# Proteins in the membrane extract of Drosophila L2-4 cultured cells [1-353 of 3886]

L2-4 cells, a Drosophila line derived from Schneider S2 cells, were cultured with or without a DNA-mimicking foldamer for 48 hours. They were then fractionated sequentially with a commercial subcellular fractionation kit. This membrane extract gathers proteins from the plasma membrane and from organelles such as mitochondria and the endoplasmic reticulum; treated and untreated cells are pooled here.

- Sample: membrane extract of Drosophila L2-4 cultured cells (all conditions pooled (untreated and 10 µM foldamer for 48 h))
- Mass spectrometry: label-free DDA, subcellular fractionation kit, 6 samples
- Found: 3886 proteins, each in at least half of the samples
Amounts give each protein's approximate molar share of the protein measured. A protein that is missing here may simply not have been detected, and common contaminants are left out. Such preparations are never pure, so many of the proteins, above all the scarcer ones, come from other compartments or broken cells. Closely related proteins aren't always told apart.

Actin-5C (Act5C): 2%; Heat shock protein 83 (Hsp83): 1.1%; Cofilin/actin-depolymerizing factor homolog (tsr): 1%; Heat shock 70 kDa protein cognate 4 (Hsc70-4): 0.92%; Tubulin alpha-1 chain (alphaTub84B/alphaTub84D/alphaTub85E): 0.85%; Elongation factor 1-alpha 1 (eEF1alpha1): 0.85%; Fatty acid binding protein, isoform B (fabp): 0.83%; Voltage-dependent anion-selective channel (porin): 0.81%; Ubiquitin-ribosomal protein eS31 fusion protein (RpS27A/RpL40/Ubi-p63E): 0.79%; Nucleoside diphosphate kinase (awd): 0.79%; Tubulin beta-1 chain (betaTub56D): 0.78%; Small ribosomal subunit protein eS8 (RpS8): 0.77%; Large ribosomal subunit protein eL14 (RpL14): 0.75%; ATP synthase subunit beta, mitochondrial (ATPsynbeta): 0.74%; Small ribosomal subunit protein uS4 (RpS9): 0.71%; Large ribosomal subunit protein P1 (RpLP1): 0.71%; Small ribosomal subunit protein eS26 (RpS26): 0.71%; ADP,ATP carrier protein (sesB): 0.7%; 14-3-3 protein epsilon (14-3-3epsilon): 0.68%; Large ribosomal subunit protein eL36 (RpL36): 0.68%; Protein disulfide-isomerase (Pdi): 0.67%; Protein disulfide-isomerase (ERp60): 0.65%; Endoplasmic reticulum chaperone BiP (Hsc70-3): 0.65%; Translationally-controlled tumor protein homolog (Tctp): 0.62%; Large ribosomal subunit protein uL10 (RpLP0): 0.62%; Small ribosomal subunit protein eS25 (RpS25): 0.61%; 40S ribosomal protein S24 (RpS24): 0.58%; Transgelin (Chd64): 0.58%; Small ribosomal subunit protein uS8A (RpS15Aa): 0.55%; Large ribosomal subunit protein eL20 (RpL18A): 0.54%.
Small ribosomal subunit protein eS1 (RpS3A): 0.54%; ATP synthase subunit alpha, mitochondrial (blw): 0.54%; Small ribosomal subunit protein uS9 (RpS16): 0.53%; 60S ribosomal protein L21 (RpL21): 0.52%; Large ribosomal subunit protein eL28 (RpL28): 0.52%; Heat shock protein 60A (Hsp60A): 0.51%; 60S ribosomal protein L35 (RpL35): 0.51%; Small ribosomal subunit protein eS7 (RpS7): 0.5%; Small ribosomal subunit protein eS28 (RpS28b): 0.49%; Small ribosomal subunit protein uS13 (RpS18): 0.48%; Large ribosomal subunit protein eL13 (RpL13): 0.47%; Large ribosomal subunit protein uL15 (RpL27A): 0.45%; Large ribosomal subunit protein eL24 (RpL24): 0.45%; Calreticulin (Calr): 0.44%; Peptidyl-prolyl cis-trans isomerase (Dmel\CG2852): 0.44%; Large ribosomal subunit protein uL4 (RpL4): 0.44%; Small ribosomal subunit protein uS11B (RpS14b/RpS14a): 0.43%; Large ribosomal subunit protein uL30 (RpL7): 0.43%; 60S ribosomal protein L27 (RpL27): 0.43%; GEO07453p1 (RpL26): 0.43%; Large ribosomal subunit protein uL5 (RpL11): 0.43%; Nucleoplasmin-like protein (Nlp): 0.42%; Small ribosomal subunit protein uS12 (RpS23): 0.41%; 60S ribosomal protein L34 (RpL34a): 0.41%; Large ribosomal subunit protein uL14 (RpL23): 0.41%; Large ribosomal subunit protein uL1 (RpL10Ab): 0.41%; 40S ribosomal protein S27 (RpS27): 0.4%; Peptidyl-prolyl cis-trans isomerase Fkbp12 (Fkbp12): 0.39%; Elongation factor 1-gamma (eEF1gamma): 0.39%; 60S ribosomal protein L6 (RpL6): 0.38%.
Large ribosomal subunit protein eL32 (RpL32): 0.38%; Small ribosomal subunit protein eS19A (RpS19a): 0.38%; Large ribosomal subunit protein eL31 (RpL31): 0.37%; Eukaryotic translation elongation factor 2 (eEF2): 0.37%; Small ribosomal subunit protein uS15 (RpS13): 0.37%; ATP synthase, delta subunit, isoform A (ATPsyndelta): 0.36%; Small ribosomal subunit protein uS5 (RpS2): 0.35%; 60S ribosomal protein L35a (RpL35A): 0.35%; Arginine kinase 1 (Argk1): 0.35%; Small ribosomal subunit protein uS3 (RpS3): 0.35%; Large ribosomal subunit protein eL18 (RpL18): 0.34%; ADP-ribosylation factor 1 (Arf1): 0.34%; Large ribosomal subunit protein eL8 (RpL7A): 0.34%; Large ribosomal subunit protein uL18 (RpL5): 0.33%; 60S ribosomal protein L30 (RpL30): 0.33%; Large ribosomal subunit protein P2 (RpLP2): 0.33%; Heat shock protein 83 (Gp93): 0.32%; Small ribosomal subunit protein eS4 (RpS4): 0.32%; Small ubiquitin-related modifier (smt3): 0.32%; Eukaryotic translation initiation factor 5A (eEF5): 0.31%; Small ribosomal subunit protein eS17 (RpS17): 0.31%; Small ribosomal subunit protein eS6 (RpS6): 0.31%; Heat shock 70 kDa protein cognate 5 (Hsc70-5): 0.3%; Signal sequence receptor subunit delta (Tapdelta): 0.3%; Nascent polypeptide-associated complex subunit alpha (Nacalpha): 0.3%; FI01658p (RpL23A): 0.3%; Peroxiredoxin 2 (Prx2): 0.29%; Large ribosomal subunit protein eL15 (RpL15): 0.29%; Small ribosomal subunit protein eS10B (RpS10b): 0.29%; Large ribosomal subunit protein uL6 (RpL9): 0.29%.
14-3-3 protein zeta (14-3-3zeta): 0.28%; Small ribosomal subunit protein uS17 (RpS11): 0.27%; Prohibitin 1 (Phb1): 0.27%; Reticulocalbin-3 (scf): 0.27%; Peptidyl-prolyl cis-trans isomerase (Cyp1): 0.27%; Blanks (blanks): 0.26%; Eukaryotic initiation factor 4A (eIF4A): 0.26%; Large ribosomal subunit protein uL13 (RpL13A): 0.25%; Glyceraldehyde-3-phosphate dehydrogenase 2 (Gapdh2): 0.25%; Large ribosomal subunit protein uL3 (RpL3): 0.25%; Large ribosomal subunit protein uL22 (RpL17): 0.25%; RNA-binding protein squid (sqd): 0.24%; Probable elongation factor 1-delta (eEF1delta): 0.24%; CDGSH iron-sulfur domain protein (Cisd): 0.24%; Aldehyde dehydrogenase (Aldh): 0.24%; Rab11 (Rab11): 0.23%; Transcription factor BTF3 (bic): 0.23%; 60S ribosomal protein L12 (RpL12): 0.23%; Histone H4 (His4): 0.23%; Annexin B9 (AnxB9): 0.23%; Large ribosomal subunit protein eL38 (RpL38): 0.23%; Large ribosomal subunit protein uL2 (RpL8): 0.22%; Putative ATP synthase subunit f, mitochondrial (ATPsynF): 0.22%; Glutathione peroxidase (PHGPx): 0.21%; ATP synthase subunit gamma, mitochondrial (ATPsyngamma): 0.21%; Large ribosomal subunit protein eL19 (RpL19): 0.21%; Large ribosomal subunit protein eL22 (RpL22): 0.21%; Signal sequence receptor subunit gamma (BEST:CK01296): 0.21%; Small ribosomal subunit protein uS2 (sta): 0.2%; Histone H2B (His2B): 0.2%.
Anon1A4 (Df31): 0.2%; EG:25E8.1 protein (EG:25E8.1): 0.19%; Protein disulfide-isomerase A6 homolog (CaBP1): 0.19%; Thioredoxin-2 (Trx2): 0.19%; UDP-glucose 4-epimerase (Gale): 0.19%; Profilin (chic): 0.18%; Enolase (Eno): 0.18%; Cytochrome b5 (Cyt-b5): 0.18%; GEO09167p1 (Nph): 0.18%; Prohibitin (Phb2): 0.17%; Chaperonin containing TCP1 subunit 6 (Tcp-1zeta): 0.17%; 39 kDa FK506-binding nuclear protein (Fkbp39): 0.17%; FI06482p (BcDNA:RE18604): 0.17%; Endoplasmic reticulum transmembrane protein (Dmel\CG13887): 0.17%; 10 kDa heat shock protein, mitochondrial (Dmel\CG11267): 0.17%; Polyadenylate-binding protein (pAbp): 0.17%; LD21576p (Nap1): 0.17%; Fructose-bisphosphate aldolase (Ald1): 0.17%; Probable citrate synthase, mitochondrial (Cs1): 0.16%; Peptidylprolyl isomerase (Dmel\CG14715): 0.16%; CCT-theta (CCT8): 0.16%; Stress-induced-phosphoprotein 1 (Hop): 0.16%; Bacchus (Bacc): 0.16%; Moesin/ezrin/radixin homolog 1 (Moe): 0.16%; Large ribosomal subunit protein eL29 (RpL29): 0.16%; Inositol-3-phosphate synthase (Inos): 0.16%; Protein seele (sel): 0.16%; Annexin B10 (AnxB10): 0.15%; Uncharacterized protein, isoform A (BEST:CK00496): 0.15%; PRA1 family protein (Jwa): 0.15%.
Small ribosomal subunit protein RACK1 (Rack1): 0.15%; 6-phosphogluconate dehydrogenase, decarboxylating (Pgd): 0.15%; T-complex protein 1 subunit eta (Tcp-1eta): 0.15%; Calcium-transporting ATPase sarcoplasmic/endoplasmic reticulum type (SERCA): 0.15%; 3-hydroxyacyl-CoA dehydrogenase type-2 (scu): 0.15%; Isocitrate dehydrogenase (Idh): 0.15%; 40S ribosomal protein S15 (RpS15): 0.14%; AT02348p (UQCR-C2): 0.14%; Farnesoic acid O-methyl transferase domain-containing protein (Dmel\CG10527): 0.14%; Probable elongation factor 1-beta (eEF1beta): 0.14%; GTP-binding nuclear protein Ran (Ran): 0.14%; Heat shock protein 68 (Hsp68): 0.14%; Deoxyuridine 5-triphosphate nucleotidohydrolase (dUTPase): 0.14%; Rab GDP dissociation inhibitor (Gdi): 0.14%; Transitional endoplasmic reticulum ATPase TER94 (TER94): 0.13%; small monomeric GTPase (Sar1): 0.13%; ATP synthase subunit b, mitochondrial (ATPsynB): 0.13%; LD39986p (Rab10): 0.13%; Mitochondrial-processing peptidase subunit beta (UQCR-C1): 0.13%; Pyruvate kinase (Pyk): 0.12%; V-type proton ATPase catalytic subunit A isoform 2 (Vha68-2): 0.12%; Dolichyl-diphosphooligosaccharide--protein glycosyltransferase subunit DAD1 (Dad1): 0.12%; T-complex protein 1 subunit gamma (CCT3): 0.12%; Inorganic pyrophosphatase (Nurf-38): 0.12%; V-type proton ATPase subunit E (Vha26): 0.12%; DNA-binding protein modulo (mod): 0.12%; Large ribosomal subunit protein eL37A (RpL37-1): 0.12%; Ras-related protein Rab-2 (Rab2): 0.12%; Fimbrin (Fim): 0.12%; Small ribosomal subunit protein eS12 (RpS12): 0.12%.
Translocon-associated protein subunit beta (SsRbeta): 0.12%; Serine-arginine protein 55 (B52): 0.12%; Enoyl-CoA hydratase (Mtpalpha): 0.12%; Dolichyl-diphosphooligosaccharide--protein glycosyltransferase subunit 1 (CG5364): 0.12%; Glutathione S transferase E6 (GstE6): 0.12%; CCT-beta (CCT2): 0.12%; Adenylate kinase 2 (Ak2): 0.11%; Small ribosomal subunit protein uS10 (RpS20): 0.11%; IP17351p (RpL36A): 0.11%; V-type proton ATPase subunit B (Vha55): 0.11%; Electron transfer flavoprotein subunit beta (ETFB): 0.11%; Capulet, isoform A (capt): 0.11%; Staphylococcal nuclease domain-containing protein 1 (Tudor-SN): 0.11%; Calnexin 99A, isoform A (Cnx99A): 0.11%; LD45860p (REG): 0.11%; FI01544p (Rab1): 0.11%; Small ribosomal subunit protein uS7A (RpS5a/RpS5b): 0.11%; Large ribosomal subunit protein uL16 (RpL10): 0.1%; La protein homolog (La): 0.1%; CG6459 protein (P32): 0.1%; Serine hydroxymethyltransferase (Shmt): 0.1%; Short/branched chain specific acyl-CoA dehydrogenase, mitochondrial (GH07925p): 0.1%; Cytochrome b-c1 complex subunit 9 (ox): 0.099%; Hsc70Cb, isoform A (Hsc70Cb): 0.097%; T-complex protein 1 subunit delta (CCT4): 0.097%; Signal sequence receptor subunit alpha (l(1)G0320): 0.097%; Transmembrane emp24 domain-containing protein bai (bai): 0.097%; CCT-epsilon (Cct5): 0.096%; Electron transfer flavoprotein subunit alpha (wal): 0.096%; NTF2-related export protein (Ntf-2): 0.095%.
Aconitate hydratase, mitochondrial (Acon): 0.095%; Aspartate aminotransferase (Got2): 0.094%; Ras-like GTP-binding protein Rho1 (Rho1): 0.093%; FK506-binding protein 59 (Fkbp59): 0.093%; T-complex protein 1 subunit alpha (CCT1): 0.093%; Thioredoxin reductase 1, mitochondrial (Trxr1): 0.092%; A kinase anchor protein 200, isoform D (Akap200): 0.092%; Superoxide dismutase [Cu-Zn] (Sod1): 0.092%; Ubiquitin-activating enzyme E1 (Uba1): 0.09%; ATP-dependent RNA helicase (CG6994): 0.088%; Enoyl-CoA hydratase, short chain 1, isoform A (Echs1): 0.087%; Probable transaldolase (Taldo): 0.087%; High mobility group protein D (HmgD): 0.087%; Superoxide dismutase [Mn], mitochondrial (Sod2): 0.086%; Calmodulin (Cam): 0.085%; EF-hand domain-containing protein D2 homolog (Swip-1): 0.085%; Dolichyl-diphosphooligosaccharide--protein glycosyltransferase 48 kDa subunit (Ost48): 0.085%; VAMP-associated protein 33kDa, isoform A (Vap-33A): 0.084%; Peptidylprolyl isomerase (Fkbp14): 0.084%; Histone H3 (His3): 0.084%; NADP-retinol dehydrogenase (Dmel\CG2064): 0.084%; Alanine--tRNA ligase, cytoplasmic (AlaRS): 0.084%; Ras-related protein Rab6 (Rab6): 0.083%; Rho GDP-dissociation inhibitor 3 (RhoGDI): 0.083%; Chloride intracellular channel Clic (Clic): 0.083%; Failed axon connections (fax): 0.082%; Regucalcin homologue (regucalcin): 0.082%; ATP synthase F1 subunit epsilon (BcDNA:RE33866): 0.081%; ATP synthase subunit O, mitochondrial (ATPsynO): 0.081%; Heterogeneous nuclear ribonucleoprotein 27C (Hrb27C): 0.081%.
Sodium/potassium-transporting ATPase subunit alpha (Atpalpha): 0.08%; LD30155p (lost): 0.08%; Single-stranded DNA-binding protein, mitochondrial (mtSSB): 0.08%; Mesencephalic astrocyte-derived neurotrophic factor homolog (Manf): 0.08%; Probable isocitrate dehydrogenase [NAD] subunit alpha, mitochondrial (Idh3a): 0.08%; LD40224p (Grx3): 0.08%; transketolase (Tkt): 0.079%; Phosphate carrier protein, mitochondrial (Mpcp): 0.078%; Clathrin light chain (Clc): 0.078%; Malic enzyme (Men): 0.078%; Signal peptidase complex catalytic subunit SEC11 (twr): 0.077%; DnaJ-like-2, isoform A (Droj2): 0.077%; Ras-related protein Rap1 (Rap1): 0.077%; Ubiquitin-conjugating enzyme E2-17 kDa (eff): 0.076%; GEO11443p1 (UQCR-6.4): 0.076%; Malate dehydrogenase (Mdh2): 0.075%; Carnosine dipeptidase 2, isoform A (Cndp2): 0.075%; ATPase family AAA domain-containing protein 3A homolog (bor): 0.075%; Coactosin-like protein (Dmel\CG6891): 0.074%; Cytochrome c1, isoform A (Cyt-c1): 0.074%; HL08109p (Acaa): 0.074%; Heat shock protein 75 kDa, mitochondrial (Trap1): 0.073%; Synaptobrevin (Syb): 0.073%; 26S proteasome non-ATPase regulatory subunit 13 (Rpn9): 0.072%; RH59310p (spidey): 0.072%; Calcyclin-binding protein (Dmel\CG3226): 0.072%; Dipeptidyl peptidase 3 (DppIII): 0.071%; Protein RER1 (Dmel\CG11857): 0.071%; Thioredoxin-dependent peroxide reductase, mitochondrial (Prx3): 0.071%; FI07923p (Karybeta3): 0.07%.
SD06613p (vig2): 0.069%; Eukaryotic translation initiation factor 3 subunit K (eIF3k): 0.069%; Threonyl-tRNA synthetase (Aats-thr): 0.069%; thioredoxin-dependent peroxiredoxin (Prx4): 0.069%; acetyl-CoA C-acyltransferase (Mtpbeta): 0.068%; Tetraspanin (Tsp42Ee): 0.068%; Probable methylmalonate-semialdehyde/malonate-semialdehyde dehydrogenase [acylating], mitochondrial (CG17896): 0.067%; Ras-related protein Rab7 (Rab7): 0.067%; Glutathione S transferase T1 (GstT1): 0.066%; LD37169p (dHspB8): 0.066%; Regulatory particle triple-A ATPase 4 (Rpt4): 0.066%; Tubulin beta chain (betaTub60D): 0.066%; AT08565p (Txl): 0.065%; D-Importin 7/RanBP7 (msk): 0.065%; Importin subunit alpha (Pen): 0.065%; Eukaryotic translation initiation factor 2 subunit 1 (eIF2alpha): 0.065%; Hsc70-interacting protein 2 (HIP-R/HIP): 0.064%; LD29322p (Dmel\CG8507): 0.064%; LD43819p (Dmel\CG1416): 0.064%; Nuclear migration protein nudC (nudC): 0.064%; Microtubule-associated protein RP/EB family member 1 (Eb1): 0.064%; Pyruvate carboxylase (PCB): 0.063%; Aldehyde dehydrogenase (Aldh-III): 0.063%; GEO09659p1 (Dmel\CG13220): 0.063%; Dolichyl-diphosphooligosaccharide--protein glycosyltransferase subunit 2 (OstDelta): 0.062%; Malate dehydrogenase (Mdh1): 0.062%; SD05439p1 (Dmel\CG10512): 0.062%; rRNA 2'-O-methyltransferase fibrillarin (Fib): 0.062%; E2 ubiquitin-conjugating enzyme (BcDNA:RE63412): 0.062%; Microtubule-associated protein Jupiter (Jupiter): 0.062%.
GH21273p (BEST:LD29996): 0.061%; Protein SEC13 homolog (Sec13): 0.061%; Aldo-keto reductase 1B (Ar1): 0.061%; Seryl-tRNA synthetase (SerRS): 0.061%; Dodeca-satellite-binding protein 1, isoform A (Dp1): 0.06%; DSec61alpha (Sec61alpha): 0.06%; ATP-dependent RNA helicase WM6 (Hel25E): 0.06%; Filamin-A (cher): 0.06%; Mitochondrial import receptor subunit TOM40 homolog 1 (Tom40): 0.06%; Proteasome subunit beta type-4 (Prosbeta7): 0.06%; Proliferating cell nuclear antigen (PCNA): 0.06%; Proteasome subunit alpha type-1 (Prosalpha6): 0.059%; Histone H2A.v (His2Av): 0.059%; Cathepsin D (cathD): 0.059%; Proteasome subunit alpha type-2 (Prosalpha2): 0.059%; Casein kinase II subunit alpha (CkIIalpha): 0.059%; Adenylosuccinate synthetase (Adss): 0.058%; Cytochrome c oxidase subunit 4 (COX4): 0.058%; Enoyl-CoA delta isomerase 1, mitochondrial (Dmel\CG4598): 0.057%; Serine/threonine-protein phosphatase PP2A 65 kDa regulatory subunit (Pp2A-29B): 0.057%; Phosphoglycerate kinase (Pgk): 0.057%; Actin-related protein 2/3 complex subunit 4 (Arpc4): 0.057%; AT01533p (Tmem214): 0.057%; Tropomyosin 1, isoform Q (Tm1): 0.057%; Receptor expression-enhancing protein (CG8331-RB): 0.057%; FI02892p (Marc): 0.057%; Branched-chain-amino-acid aminotransferase (Dmel\CG1673): 0.056%; UDP-glucose 6-dehydrogenase (sgl): 0.056%; Glucosidase 2 subunit beta (GCS2beta): 0.056%; Proteasome subunit alpha type-3 (Prosalpha7): 0.056%.
Transmembrane emp24 domain-containing protein eca (eca): 0.056%; Splicing factor, arginine/serine-rich 1 (SF2): 0.056%; Glutathione S-transferase D1 (GstD1): 0.055%; ATP-dependent RNA helicase p62 (Rm62): 0.055%; Succinate dehydrogenase [ubiquinone] flavoprotein subunit, mitochondrial (SdhA): 0.055%; GH02075p (Tspo): 0.055%; Proteasome subunit beta type-3 (Prosbeta3): 0.055%; Succinate--CoA ligase (skap): 0.055%; GH11193p (Rab18): 0.055%; EH domain containing protein (Past1): 0.055%; Glucosidase II subunit alpha (GCS2alpha): 0.055%; Protein transport protein Sec61 subunit beta (Sec61beta): 0.054%; Peroxisomal multifunctional enzyme type 2 (Mfe2): 0.054%; SD19268p (Dmel\CG8778): 0.054%; ATP synthase subunit d, mitochondrial (ATPsynD): 0.053%; Fatty acid synthase 1, isoform A (FASN1): 0.053%; Cytochrome c oxidase subunit 2 (mt:CoII): 0.053%; Tyrosine--tRNA ligase (Aats-tyr): 0.053%; S-adenosylmethionine synthase (Sams): 0.053%; Eukaryotic translation initiation factor 2 subunit 3 (eIF2gamma): 0.052%; AT03632p (Dmel\CG6310): 0.052%; LD24679p (Ar5): 0.051%; Cytosolic Prostaglandin E synthase (cPges): 0.051%.

Alongside abundant cytosolic proteins, the top of the list holds organelle markers. From mitochondria come porin, ATP synthase alpha and beta, the ADP/ATP carrier and Hsp60A, and from the endoplasmic reticulum come protein disulfide-isomerase, ERp60, BiP and calreticulin. Ribosomal proteins are also prominent, as expected if ER-bound ribosomes are carried along.